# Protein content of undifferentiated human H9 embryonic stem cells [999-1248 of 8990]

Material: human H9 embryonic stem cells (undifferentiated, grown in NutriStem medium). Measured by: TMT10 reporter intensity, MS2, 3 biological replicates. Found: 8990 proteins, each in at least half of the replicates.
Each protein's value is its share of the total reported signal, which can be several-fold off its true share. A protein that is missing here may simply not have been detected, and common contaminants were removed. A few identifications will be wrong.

gene,accession,name,share (ppm)
PRPF31,Q8WWY3,U4/U6 small nuclear ribonucleoprotein Prp31,250
PGRMC1,O00264,Membrane-associated progesterone receptor component 1,250
SEC24C,P53992,Protein transport protein Sec24C,250
RFC1,P35251,Replication factor C subunit 1,250
NOL6,Q9H6R4,Nucleolar protein 6,250
ACAT1,P24752,"Acetyl-CoA acetyltransferase, mitochondrial",250
PRRC2B,Q5JSZ5,Protein PRRC2B,250
ADD2,P35612,Beta-adducin,250
NUP107,P57740,Nuclear pore complex protein Nup107,250
SLC25A24,Q6NUK1,Mitochondrial adenyl nucleotide antiporter SLC25A24,250
OGT,O15294,UDP-N-acetylglucosamine--peptide N-acetylglucosaminyltransferase 110 kDa subunit,250
PTMA,P06454,Prothymosin alpha,250
SNX5,Q9Y5X3,Sorting nexin-5,250
ZW10,O43264,Centromere/kinetochore protein zw10 homolog,250
AFG2A,Q8NB90,ATPase family gene 2 protein homolog A,250
RBM17,Q96I25,Splicing factor 45,250
ACTR3,P61158,Actin-related protein 3,250
CARMIL1,Q5VZK9,F-actin-uncapping protein LRRC16A,250
WASHC5,Q12768,WASH complex subunit 5,250
LUC7L2,Q9Y383,Putative RNA-binding protein Luc7-like 2,250
PAFAH1B1,P43034,Platelet-activating factor acetylhydrolase IB subunit beta,250
GALNT2,Q10471,Polypeptide N-acetylgalactosaminyltransferase 2,250
PSAP,P07602,Prosaposin,250
RPL13,P26373,Large ribosomal subunit protein eL13,250
SART1,O43290,U4/U6.U5 tri-snRNP-associated protein 1,250
NCAPH,Q15003,Condensin complex subunit 2,250
ARF1,P84077,ADP-ribosylation factor 1,250
APEX1,P27695,DNA repair nuclease/redox regulator APEX1,250
POLD3,Q15054,DNA polymerase delta subunit 3,250
GALNT7,Q86SF2,N-acetylgalactosaminyltransferase 7,250
VCAN,P13611,Versican core protein,250
ZYX,Q15942,Zyxin,250
UTP6,Q9NYH9,U3 small nucleolar RNA-associated protein 6 homolog,250
COL1A2,P08123,Collagen alpha-2(I) chain,250
DKC1,O60832,H/ACA ribonucleoprotein complex subunit DKC1,250
ATM,Q13315,Serine-protein kinase ATM,240
RNMT,O43148,mRNA cap guanine-N(7) methyltransferase,240
FANCI,Q9NVI1,Fanconi anemia group I protein,240
SNRPA,P09012,U1 small nuclear ribonucleoprotein A,240
POLR3A,O14802,DNA-directed RNA polymerase III subunit RPC1,240
RBM10,P98175,RNA-binding protein 10,240
UFL1,O94874,E3 UFM1-protein ligase 1,240
GAPVD1,Q14C86,GTPase-activating protein and VPS9 domain-containing protein 1,240
GNAI2,P04899,Guanine nucleotide-binding protein G(i) subunit alpha-2,240
CYFIP1,Q7L576,Cytoplasmic FMR1-interacting protein 1,240
FH,P07954,"Fumarate hydratase, mitochondrial",240
NUP88,Q99567,Nuclear pore complex protein Nup88,240
SAMM50,Q9Y512,Sorting and assembly machinery component 50 homolog,240
ZC3H18,Q86VM9,Zinc finger CCCH domain-containing protein 18,240
NAV1,Q8NEY1,Neuron navigator 1,240
DHCR24,Q15392,Delta(24)-sterol reductase,240
NSD2,O96028,Histone-lysine N-methyltransferase NSD2,240
WDR3,Q9UNX4,WD repeat-containing protein 3,240
RPL28,P46779,Large ribosomal subunit protein eL28,240
OXCT1,P55809,"Succinyl-CoA:3-ketoacid coenzyme A transferase 1, mitochondrial",240
CAPZB,P47756,F-actin-capping protein subunit beta,240
TACC3,Q9Y6A5,Transforming acidic coiled-coil-containing protein 3,240
IVD,P26440,"Isovaleryl-CoA dehydrogenase, mitochondrial",240
CDCA7L,Q96GN5,Cell division cycle-associated 7-like protein,240
CIAPIN1,Q6FI81,Anamorsin,240
TRIP11,Q15643,Thyroid receptor-interacting protein 11,240
QSER1,Q2KHR3,Glutamine and serine-rich protein 1,240
CUL2,Q13617,Cullin-2,240
SUCLA2,Q9P2R7,"Succinate--CoA ligase [ADP-forming] subunit beta, mitochondrial",240
GRSF1,Q12849,G-rich sequence factor 1,240
SEC63,Q9UGP8,Translocation protein SEC63 homolog,240
TPD52L2,O43399,Tumor protein D54,240
RPS24,P62847,Small ribosomal subunit protein eS24,240
NAE1,Q13564,NEDD8-activating enzyme E1 regulatory subunit,240
ANKFY1,Q9P2R3,Rabankyrin-5,240
TXNL1,O43396,Thioredoxin-like protein 1,240
HTT,P42858,Huntingtin,240
RPN2,P04844,Dolichyl-diphosphooligosaccharide--protein glycosyltransferase subunit 2,240
TCEA1,P23193,Transcription elongation factor A protein 1,240
PCDH1,Q08174,Protocadherin-1,240
EBNA1BP2,Q99848,Probable rRNA-processing protein EBP2,240
CYP51A1,Q16850,Lanosterol 14-alpha demethylase,240
VPS4A,Q9UN37,Vacuolar protein sorting-associated protein 4A,240
GOLGA3,Q08378,Golgin subfamily A member 3,240
STAG2,Q8N3U4,Cohesin subunit SA-2,240
NUP188,Q5SRE5,Nucleoporin NUP188,240
SEPTIN10,Q9P0V9,Septin-10,240
EXOC4,Q96A65,Exocyst complex component 4,240
UBE3A,Q05086,Ubiquitin-protein ligase E3A,240
STT3A,P46977,Dolichyl-diphosphooligosaccharide--protein glycosyltransferase subunit STT3A,240
KIF21A,Q7Z4S6,Kinesin-like protein KIF21A,240
MLEC,Q14165,Malectin,240
RPL37A,P61513,Large ribosomal subunit protein eL43,230
WDR33,Q9C0J8,pre-mRNA 3' end processing protein WDR33,230
NUFIP2,Q7Z417,FMR1-interacting protein NUFIP2,230
MICAL1,Q8TDZ2,[F-actin]-monooxygenase MICAL1,230
PDLIM1,O00151,PDZ and LIM domain protein 1,230
EIF3I,Q13347,Eukaryotic translation initiation factor 3 subunit I,230
SALL4,Q9UJQ4,Sal-like protein 4,230
ASPH,Q12797,Aspartyl/asparaginyl beta-hydroxylase,230
PRIM1,P49642,DNA primase small subunit,230
DBNL,Q9UJU6,Drebrin-like protein,230
UBE4B,O95155,Ubiquitin conjugation factor E4 B,230
RPS15,P62841,Small ribosomal subunit protein uS19,230
PARN,O95453,Poly(A)-specific ribonuclease PARN,230
PLRG1,O43660,Pleiotropic regulator 1,230
DNAJC8,O75937,DnaJ homolog subfamily C member 8,230
PLIN3,O60664,Perilipin-3,230
USP24,Q9UPU5,Ubiquitin carboxyl-terminal hydrolase 24,230
CPD,O75976,Carboxypeptidase D,230
PPIF,P30405,"Peptidyl-prolyl cis-trans isomerase F, mitochondrial",230
UQCRC1,P31930,"Cytochrome b-c1 complex subunit 1, mitochondrial",230
EIF3F,O00303,Eukaryotic translation initiation factor 3 subunit F,230
EMC1,Q8N766,ER membrane protein complex subunit 1,230
CPSF2,Q9P2I0,Cleavage and polyadenylation specificity factor subunit 2,230
CPSF3,Q9UKF6,Cleavage and polyadenylation specificity factor subunit 3,230
MRPL11,Q9Y3B7,Large ribosomal subunit protein uL11m,230
SRBD1,Q8N5C6,S1 RNA-binding domain-containing protein 1,230
MFGE8,Q08431,Lactadherin,230
SF3A3,Q12874,Splicing factor 3A subunit 3,230
GSR,P00390,"Glutathione reductase, mitochondrial",230
PTPN23,Q9H3S7,Tyrosine-protein phosphatase non-receptor type 23,230
SNW1,Q13573,SNW domain-containing protein 1,230
RPL36,Q9Y3U8,Large ribosomal subunit protein eL36,230
DDX10,Q13206,Probable ATP-dependent RNA helicase DDX10,230
IPO7,O95373,Importin-7,230
SNRPD2,P62316,Small nuclear ribonucleoprotein Sm D2,230
CLPX,O76031,"ATP-dependent clpX-like chaperone, mitochondrial",230
CRYZ,Q08257,Quinone oxidoreductase,230
SEPTIN2,Q15019,Septin-2,230
ESRP1,Q6NXG1,Epithelial splicing regulatory protein 1,230
MLH1,P40692,DNA mismatch repair protein Mlh1,230
DDX6,P26196,Probable ATP-dependent RNA helicase DDX6,230
PLEKHA5,Q9HAU0,Pleckstrin homology domain-containing family A member 5,230
USP15,Q9Y4E8,Ubiquitin carboxyl-terminal hydrolase 15,230
NSFL1C,Q9UNZ2,NSFL1 cofactor p47,230
MTR,Q99707,Methionine synthase,230
RPL13A,P40429,Large ribosomal subunit protein uL13,230
WIZ,M0QXA7,WIZ zinc finger,230
LAS1L,Q9Y4W2,Ribosomal biogenesis protein LAS1L,230
NOL11,Q9H8H0,Nucleolar protein 11,230
PEPD,P12955,Xaa-Pro dipeptidase,230
PRP4K,Q13523,Serine/threonine-protein kinase PRP4 homolog,230
ALPL,P05186,"Alkaline phosphatase, tissue-nonspecific isozyme",230
GOT1,P17174,"Aspartate aminotransferase, cytoplasmic",230
PUM3,Q15397,Pumilio homolog 3,230
RPS6KA1,Q15418,Ribosomal protein S6 kinase alpha-1,230
ZMYM4,Q5VZL5,Zinc finger MYM-type protein 4,230
MRPS22,P82650,Small ribosomal subunit protein mS22,230
ESYT1,Q9BSJ8,Extended synaptotagmin-1,230
CBX1,P83916,Chromobox protein homolog 1,230
CELF1,Q92879,CUGBP Elav-like family member 1,230
ANAPC1,Q9H1A4,Anaphase-promoting complex subunit 1,230
VRTN,Q9H8Y1,Vertnin,230
ALYREF,Q86V81,THO complex subunit 4,230
DHX36,Q9H2U1,ATP-dependent DNA/RNA helicase DHX36,230
PRDX4,Q13162,Peroxiredoxin-4,230
SPEN,Q96T58,Msx2-interacting protein,230
PDXDC1,Q6P996,Pyridoxal-dependent decarboxylase domain-containing protein 1,230
MTAP,Q13126,S-methyl-5'-thioadenosine phosphorylase,230
TBCD,Q9BTW9,Tubulin-specific chaperone D,230
KIF2C,Q99661,Kinesin-like protein KIF2C,230
SDHB,P21912,"Succinate dehydrogenase [ubiquinone] iron-sulfur subunit, mitochondrial",230
RPS25,P62851,Small ribosomal subunit protein eS25,230
MCMBP,Q9BTE3,Mini-chromosome maintenance complex-binding protein,230
PPP1CB,P62140,Serine/threonine-protein phosphatase PP1-beta catalytic subunit,230
CLIC1,O00299,Chloride intracellular channel protein 1,220
HIBCH,Q6NVY1,"3-hydroxyisobutyryl-CoA hydrolase, mitochondrial",220
RAB14,P61106,Ras-related protein Rab-14,220
ERP44,Q9BS26,Endoplasmic reticulum resident protein 44,220
CNOT3,O75175,CCR4-NOT transcription complex subunit 3,220
RNF213,Q63HN8,E3 ubiquitin-protein ligase RNF213,220
RPL35,P42766,Large ribosomal subunit protein uL29,220
HERC2,O95714,E3 ubiquitin-protein ligase HERC2,220
H0YHG0,H0YHG0,DnaJ homolog subfamily C member 14,220
SRI,P30626,Sorcin,220
ARAP1,Q96P48,"Arf-GAP with Rho-GAP domain, ANK repeat and PH domain-containing protein 1",220
VAT1,Q99536,Synaptic vesicle membrane protein VAT-1 homolog,220
AGPS,O00116,"Alkyldihydroxyacetonephosphate synthase, peroxisomal",220
FUS,P35637,RNA-binding protein FUS,220
EHD1,Q9H4M9,EH domain-containing protein 1,220
LASP1,Q14847,LIM and SH3 domain protein 1,220
CHAMP1,Q96JM3,Chromosome alignment-maintaining phosphoprotein 1,220
SEC23A,Q15436,Protein transport protein Sec23A,220
DHX16,O60231,Pre-mRNA-splicing factor ATP-dependent RNA helicase DHX16,220
MACROH2A1,O75367,Core histone macro-H2A.1,220
EFL1,Q7Z2Z2,Elongation factor-like GTPase 1,220
SLC25A6,P12236,ADP/ATP translocase 3,220
BUB1,O43683,Mitotic checkpoint serine/threonine-protein kinase BUB1,220
PSMD4,P55036,26S proteasome non-ATPase regulatory subunit 4,220
DUT,P33316,"Deoxyuridine 5'-triphosphate nucleotidohydrolase, mitochondrial",220
ATP1B3,P54709,Sodium/potassium-transporting ATPase subunit beta-3,220
PSMC4,P43686,26S proteasome regulatory subunit 6B,220
EEF1B2,P24534,Elongation factor 1-beta,220
ACTR2,P61160,Actin-related protein 2,220
FANCD2,Q9BXW9,Fanconi anemia group D2 protein,220
PPP4R3A,Q6IN85,Serine/threonine-protein phosphatase 4 regulatory subunit 3A,220
CBL,P22681,E3 ubiquitin-protein ligase CBL,220
PSMB5,P28074,Proteasome subunit beta type-5,220
RBM27,Q9P2N5,RNA-binding protein 27,220
SAFB2,Q14151,Scaffold attachment factor B2,220
PCNP,Q8WW12,PEST proteolytic signal-containing nuclear protein,220
KRT7,P08729,"Keratin, type II cytoskeletal 7",220
RHOA,P61586,Transforming protein RhoA,220
NIFK,Q9BYG3,MKI67 FHA domain-interacting nucleolar phosphoprotein,220
AIFM1,O95831,"Apoptosis-inducing factor 1, mitochondrial",220
ZC3H11A,O75152,Zinc finger CCCH domain-containing protein 11A,220
HDGFL2,Q7Z4V5,Hepatoma-derived growth factor-related protein 2,220
YME1L1,Q96TA2,ATP-dependent zinc metalloprotease YME1L1,220
AFM,P43652,Afamin,220
ANXA3,P12429,Annexin A3,220
MIF,P14174,Macrophage migration inhibitory factor,220
RUFY1,Q96T51,RUN and FYVE domain-containing protein 1,220
AKAP13,Q12802,A-kinase anchor protein 13,220
RTRAF,Q9Y224,"RNA transcription, translation and transport factor protein",220
ATP11C,Q8NB49,Phospholipid-transporting ATPase IG,220
LSS,P48449,Lanosterol synthase,220
CRABP1,P29762,Cellular retinoic acid-binding protein 1,220
HSD17B10,Q99714,3-hydroxyacyl-CoA dehydrogenase type-2,220
RRS1,Q15050,Ribosome biogenesis regulatory protein homolog,220
KIFBP,Q96EK5,KIF-binding protein,220
UHRF1,Q96T88,E3 ubiquitin-protein ligase UHRF1,220
NUP54,Q7Z3B4,Nucleoporin p54,220
STT3B,Q8TCJ2,Dolichyl-diphosphooligosaccharide--protein glycosyltransferase subunit STT3B,220
GJA1,P17302,Gap junction alpha-1 protein,220
CWC27,Q6UX04,Spliceosome-associated protein CWC27 homolog,220
HARS1,P12081,"Histidine--tRNA ligase, cytoplasmic",220
SRPK1,Q96SB4,SRSF protein kinase 1,220
WDR75,Q8IWA0,WD repeat-containing protein 75,220
CORO1C,Q9ULV4,Coronin-1C,220
PYCR1,P32322,"Pyrroline-5-carboxylate reductase 1, mitochondrial",220
MAD1L1,Q9Y6D9,Mitotic spindle assembly checkpoint protein MAD1,220
FBN1,P35555,Fibrillin-1,220
PARD3,Q8TEW0,Partitioning defective 3 homolog,220
NXF1,Q9UBU9,Nuclear RNA export factor 1,220
PAPOLA,P51003,Poly(A) polymerase alpha,220
VPS35,Q96QK1,Vacuolar protein sorting-associated protein 35,220
RFC2,P35250,Replication factor C subunit 2,220
ZC3H14,Q6PJT7,Zinc finger CCCH domain-containing protein 14,220
FDPS,P14324,Farnesyl pyrophosphate synthase,210
PXDN,Q92626,Peroxidasin homolog,210
ZC3HAV1,Q7Z2W4,Zinc finger CCCH-type antiviral protein 1,210
PAPSS1,O43252,Bifunctional 3'-phosphoadenosine 5'-phosphosulfate synthase 1,210
PDHX,O00330,"Pyruvate dehydrogenase protein X component, mitochondrial",210
CARM1,Q86X55,Histone-arginine methyltransferase CARM1,210
PALM2AKAP2,Q9Y2D5,PALM2-AKAP2 fusion protein,210
CAPN1,P07384,Calpain-1 catalytic subunit,210
USP48,Q86UV5,Ubiquitin carboxyl-terminal hydrolase 48,210
SDAD1,Q9NVU7,Protein SDA1 homolog,210
SORL1,Q92673,Sortilin-related receptor,210
SETD3,Q86TU7,Actin-histidine N-methyltransferase,210
DDX20,Q9UHI6,Probable ATP-dependent RNA helicase DDX20,210
P3H1,Q32P28,Prolyl 3-hydroxylase 1,210
BSG,P35613,Basigin,210
KDM1A,O60341,Lysine-specific histone demethylase 1A,210